Purine nucleoside transport protein NupG (nupG) in Bacillus subtilis [P42312]

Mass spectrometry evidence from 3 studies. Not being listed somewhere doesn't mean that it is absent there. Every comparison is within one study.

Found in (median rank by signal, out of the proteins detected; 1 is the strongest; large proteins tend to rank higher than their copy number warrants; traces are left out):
* cultured cells  rank 1100 of 1900 (2 studies, 910 to 1400)

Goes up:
* ymcA deletion vs wild type, late exponential phase, in Bacillus subtilis 168 cells grown in LB: 1.9x (n=4)

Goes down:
* 3% ethanol (60 min) vs untreated, in Bacillus subtilis PY79 wild-type cells: 2.2x (n=3)
* 3% ethanol (60 min) vs untreated, in stressosome deletion strain, in Bacillus subtilis PY79 cells with clean deletion of rsbRA-rsbS and all other stressosome components: 2x (n=3)
* 20 h vs 8 h of biofilm growth, in pellicle biofilm of Bacillus subtilis NCIB 3610: 3.1x (n=3)
* 32 h vs 8 h of biofilm growth, in pellicle biofilm of Bacillus subtilis NCIB 3610: 3.2x (n=3)